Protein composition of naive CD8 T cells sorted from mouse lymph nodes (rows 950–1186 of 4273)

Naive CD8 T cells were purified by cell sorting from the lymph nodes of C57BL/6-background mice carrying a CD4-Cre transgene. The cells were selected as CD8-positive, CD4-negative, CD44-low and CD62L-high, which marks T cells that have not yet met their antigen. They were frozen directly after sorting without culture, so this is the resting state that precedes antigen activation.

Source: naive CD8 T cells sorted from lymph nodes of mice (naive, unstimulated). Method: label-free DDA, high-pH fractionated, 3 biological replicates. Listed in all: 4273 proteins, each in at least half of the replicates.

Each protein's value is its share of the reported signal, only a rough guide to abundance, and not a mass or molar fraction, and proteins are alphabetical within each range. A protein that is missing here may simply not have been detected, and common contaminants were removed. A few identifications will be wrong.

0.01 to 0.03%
symbol	name
Aak1	AP2-associated protein kinase 1
Abracl	Costars family protein ABRACL
Acad9	Complex I assembly factor ACAD9, mitochondrial
Acot2	Acyl-coenzyme A thioesterase 2, mitochondrial
Acss1	Acetyl-coenzyme A synthetase 2-like, mitochondrial
Adss2	Adenylosuccinate synthetase isozyme 2
Afg2a	ATPase family gene 2 protein homolog A
Ahnak	AHNAK nucleoprotein
Aifm1	Apoptosis-inducing factor 1, mitochondrial
Akr1a1	Aldo-keto reductase family 1 member A1
Aldh4a1	Delta-1-pyrroline-5-carboxylate dehydrogenase, mitochondrial
Alyref	THO complex subunit 4
Ap1b1	AP-1 complex subunit beta-1
Ap2m1	AP-2 complex subunit mu
Aqr	RNA helicase aquarius
Arhgap30	Rho GTPase-activating protein 30
Blvra	Biliverdin reductase A
Bzw1	eIF5-mimic protein 2
Calm3/Calm2/Calm1	Calmodulin-3
Cat	Catalase
Cc2d1b	Coiled-coil and C2 domain-containing protein 1B
Ccdc47	PAT complex subunit CCDC47
Ccdc88b	Coiled-coil domain-containing protein 88B
Cdc73	Parafibromin
Cdk11b	Cyclin-dependent kinase 11B
Clint1	Clathrin interactor 1
Cmtr1	Cap-specific mRNA (nucleoside-2'-O-)-methyltransferase 1
Cnbp	CCHC-type zinc finger nucleic acid binding protein
Cpsf2	Cleavage and polyadenylation specificity factor subunit 2
Cpsf3	Cleavage and polyadenylation specificity factor subunit 3
Crip1	Cysteine-rich protein 1
Csde1	Cold shock domain-containing protein E1
Ctbp1	C-terminal-binding protein 1
Ctps1	CTP synthase 1
Ctsd	Cathepsin D
Cyb5r3	NADH-cytochrome b5 reductase 3
Cycs	Cytochrome c, somatic
Dazap1	DAZ-associated protein 1
Ddx10	Probable ATP-dependent RNA helicase DDX10
Def6	Differentially expressed in FDCP 6
Diaph1	Protein diaphanous homolog 1
Dnajc13	DnaJ heat shock protein family (Hsp40) member C13
Dync1i2	Cytoplasmic dynein 1 intermediate chain 2
Echs1	Enoyl-CoA hydratase, mitochondrial
Eef1b	Elongation factor 1-beta
Eefsec	Selenocysteine-specific elongation factor
Eif3f	Eukaryotic translation initiation factor 3 subunit F
Eif3j1/Eif3j2	Eukaryotic translation initiation factor 3 subunit J-A
Eml4	Echinoderm microtubule-associated protein-like 4
Epb41	Protein 4.1
Etfdh	Electron transfer flavoprotein-ubiquinone oxidoreductase, mitochondrial
Ewsr1	RNA-binding protein EWS
Exosc7	Exosome complex exonuclease RRP42
FAM120A	Constitutive coactivator of PPAR-gamma-like protein 1
Frg1	Protein FRG1
Fus	RNA-binding protein FUS
Gabpa	GA-binding protein alpha chain
Gbp6	Guanylate-binding protein 6
Gbp7	Guanylate-binding protein 7
Gdi1	Rab GDP dissociation inhibitor alpha
Gimap8	GTPase IMAP family member 8
Glg1	Golgi apparatus protein 1
Gls	Glutaminase kidney isoform, mitochondrial
Gnb1	Guanine nucleotide-binding protein G(I)/G(S)/G(T) subunit beta-1
Gnl3	Guanine nucleotide-binding protein-like 3
Gpd1l	Glycerol-3-phosphate dehydrogenase 1-like protein
Grk6	G protein-coupled receptor kinase 6
H1-0	Histone H1.0
Hdgfl2	Hepatoma-derived growth factor-related protein 2
Hnrnpdl	Heterogeneous nuclear ribonucleoprotein D-like
Hsd17b10	3-hydroxyacyl-CoA dehydrogenase type-2
Hspa14	Heat shock 70 kDa protein 14
Idh3g	Isocitrate dehydrogenase [NAD] subunit gamma 1, mitochondrial
Ifi203	Interferon-activable protein 203
Ikbkb	Inhibitor of nuclear factor kappa-B kinase subunit beta
Inpp5b	Type II inositol 1,4,5-trisphosphate 5-phosphatase
Ints7	Integrator complex subunit 7
Irgm1	Immunity-related GTPase family M protein 1
Itgae	Integrin alpha-E
Itgb7	Integrin beta-7
Itpr3	Inositol 1,4,5-trisphosphate-gated calcium channel ITPR3
Kbtbd11	Kelch repeat and BTB domain-containing protein 11
Lap3	Cytosol aminopeptidase
Larp7	La-related protein 7
Lrrc59	Leucine-rich repeat-containing protein 59
Luc7l3	Luc7-like protein 3
M6pr	Cation-dependent mannose-6-phosphate receptor
Map2k1	Dual specificity mitogen-activated protein kinase kinase 1
Map4	Microtubule-associated protein 4
Mdn1	Midasin
Mogs	Mannosyl-oligosaccharide glucosidase
Morc3	MORC family CW-type zinc finger protein 3
Mri1	Methylthioribose-1-phosphate isomerase
Mtarc2	Mitochondrial amidoxime reducing component 2
Mtch2	Mitochondrial carrier homolog 2
Mtco2	Cytochrome c oxidase subunit 2
Myg1	MYG1 exonuclease
Ndufv1	NADH dehydrogenase [ubiquinone] flavoprotein 1, mitochondrial
Nfkb1	Nuclear factor NF-kappa-B p105 subunit
Nop14	Nucleolar protein 14
Nub1	NEDD8 ultimate buster 1
Nup107	Nuclear pore complex protein Nup107
Nup153	Nuclear pore complex protein Nup153
Nup85	Nuclear pore complex protein Nup85
Opa1	Dynamin-like GTPase OPA1, mitochondrial
Otub1	Ubiquitin thioesterase OTUB1
Pabpn1	Polyadenylate-binding protein 2
Parn	Poly(A)-specific ribonuclease PARN
Pcca	Propionyl-CoA carboxylase alpha chain, mitochondrial
Pdhb	Pyruvate dehydrogenase E1 component subunit beta, mitochondrial
Pdlim5	PDZ and LIM domain protein 5
Pik3cd	Phosphatidylinositol 4,5-bisphosphate 3-kinase catalytic subunit delta isoform
Plcg1	1-phosphatidylinositol 4,5-bisphosphate phosphodiesterase gamma-1
Pnkp	Bifunctional polynucleotide phosphatase/kinase
Por	NADPH--cytochrome P450 reductase
Ppp1r7	Protein phosphatase 1 regulatory subunit 7
Ppp2r5a	Serine/threonine-protein phosphatase 2A 56 kDa regulatory subunit alpha isoform
Ppp5c	Serine/threonine-protein phosphatase 5
Ppp6c	Serine/threonine-protein phosphatase 6 catalytic subunit
Prpf38a	Pre-mRNA-splicing factor 38A
Prpf40a	Pre-mRNA-processing factor 40 homolog A
Psmc2	26S proteasome regulatory subunit 7
Psmd13	26S proteasome non-ATPase regulatory subunit 13
Ptk2b	Protein-tyrosine kinase 2-beta
Ptpn1	Tyrosine-protein phosphatase non-receptor type 1
Ptprcap	Protein tyrosine phosphatase receptor type C-associated protein
Pum3	Pumilio homolog 3
Pus1	Pseudouridylate synthase 1 homolog
Pycard	Apoptosis-associated speck-like protein containing a CARD
Q9D937	Uncharacterized protein C11orf98 homolog
Rab21	Ras-related protein Rab-21
Rab2a	Ras-related protein Rab-2A
Rad21	Double-strand-break repair protein rad21 homolog
Rasa3	Ras GTPase-activating protein 3
Rbm10	RNA-binding protein 10
Rbm15	RNA-binding protein 15
Rbm17	Splicing factor 45
Rpl36a	Large ribosomal subunit protein eL42
Rprd1b	Regulation of nuclear pre-mRNA domain-containing protein 1B
Rps10	Small ribosomal subunit protein eS10
Rrp9	U3 small nucleolar RNA-interacting protein 2
Sacm1l	Phosphatidylinositol-3-phosphatase SAC1
Sec11a	Signal peptidase complex catalytic subunit SEC11A
Sec22b	Vesicle-trafficking protein SEC22b
Sec23b	Protein transport protein Sec23B
Selenoh	Selenoprotein H
Septin2	Septin-2
Serpinb9	Leukocyte elastase inhibitor
Sf3a2	Splicing factor 3A subunit 2
Sfxn3	Sideroflexin-3
Sin3a	Paired amphipathic helix protein Sin3a
Skp1	S-phase kinase-associated protein 1
Slk	STE20-like serine/threonine-protein kinase
Smap	Small acidic protein
Snrpa	U1 small nuclear ribonucleoprotein A
Sri	Sorcin
Srp54	Signal recognition particle subunit SRP54
Srp72	Signal recognition particle subunit SRP72
Ssr1	Translocon-associated protein subunit alpha
Ssr4	Translocon-associated protein subunit delta
Sting1	Stimulator of interferon genes protein
Stk24	Serine/threonine-protein kinase 24
Strap	Serine-threonine kinase receptor-associated protein
Suclg2	Succinate--CoA ligase [GDP-forming] subunit beta, mitochondrial
Sumo1	Small ubiquitin-related modifier 1
Sympk	Symplekin
Tbc1d15	TBC1 domain family member 15
Tcea1	Transcription elongation factor A protein 1
Timm44	Mitochondrial import inner membrane translocase subunit TIM44
Tm9sf2	Transmembrane 9 superfamily member 2
Tomm70	Mitochondrial import receptor subunit TOM70
Tor1aip1	Torsin-1A-interacting protein 1
Tsnax	Translin-associated protein X
Ttll12	Tubulin--tyrosine ligase-like protein 12
Tuba4a	Tubulin alpha-4A chain
Uba7	Ubiquitin-like modifier-activating enzyme 7
Umps	Uridine 5'-monophosphate synthase
Uso1	General vesicular transport factor p115
Usp9x	Ubiquitin carboxyl-terminal hydrolase 9X
Utp15	U3 small nucleolar RNA-associated protein 15 homolog
Utp20	Small subunit processome component 20 homolog
Vapa	Vesicle-associated membrane protein-associated protein A
Vps29	Vacuolar protein sorting-associated protein 29
Vrk3	Serine/threonine-protein kinase VRK3
Wbp11	WW domain-binding protein 11
Wdr43	WD repeat-containing protein 43
Ywhaq	14-3-3 protein theta
Znf512	Zinc finger protein 512

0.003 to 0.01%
gene	protein
Actl6a	Actin-like protein 6A
Ahcyl2	Putative adenosylhomocysteinase 3
Arhgap15	Rho GTPase-activating protein 15
Arl6ip5	PRA1 family protein 3
Atp5po	ATP synthase peripheral stalk subunit OSCP, mitochondrial
Cbx5	Chromobox protein homolog 5
Ccdc12	Coiled-coil domain-containing protein 12
Cnot1	CCR4-NOT transcription complex subunit 1
Ctcf	Transcriptional repressor CTCF
Cwc22	Pre-mRNA-splicing factor CWC22 homolog
Dhx38	Pre-mRNA-splicing factor ATP-dependent RNA helicase PRP16
Dnajc7	DnaJ homolog subfamily C member 7
Ehd3	EH domain-containing protein 3
Eif2a	Eukaryotic translation initiation factor 2A
Eif3m	Eukaryotic translation initiation factor 3 subunit M
Glipr2	Golgi-associated plant pathogenesis-related protein 1
Glod4	Glyoxalase domain-containing protein 4
Gpx4	Phospholipid hydroperoxide glutathione peroxidase GPX4
Hsd17b4	Peroxisomal multifunctional enzyme type 2
Isoc1	Isochorismatase domain-containing protein 1
Jak1	Tyrosine-protein kinase JAK1
Larp1	La-related protein 1
Macf1	Microtubule-actin cross-linking factor 1, isoforms 1/2/3/4
Nup88	Nuclear pore complex protein Nup88
Pnp	Purine nucleoside phosphorylase
Ppp6r3	Serine/threonine-protein phosphatase 6 regulatory subunit 3
Prep	Prolyl endopeptidase
Prmt5	Protein arginine N-methyltransferase 5
Prp4k	Serine/threonine-protein kinase PRP4 homolog
Prps1l1	ribose-phosphate diphosphokinase
Prpsap2	Phosphoribosyl pyrophosphate synthase-associated protein 2
Psmb7	Proteasome subunit beta type-7
Psmd5	26S proteasome non-ATPase regulatory subunit 5
Rbm6	RNA binding motif protein 6
Seh1l	Nucleoporin SEH1
Sh3bp1	SH3 domain-binding protein 1
Smarcd2	SWI/SNF-related matrix-associated actin-dependent regulator of chromatin subfamily D member 2
Sod2	Superoxide dismutase [Mn], mitochondrial
Srprb	Signal recognition particle receptor subunit beta
Srsf5	Serine/arginine-rich splicing factor 5
Stat4	Signal transducer and activator of transcription 4
Tes	Testin
Ubap2l	Ubiquitin-associated protein 2-like
Usp24	Ubiquitin carboxyl-terminal hydrolase 24
Vps26b	Vacuolar protein sorting-associated protein 26B
Wdr3	WD repeat-containing protein 3
Znf22	Zinc finger protein 22
Znf638	Zinc finger protein 638
Zyx	Zyxin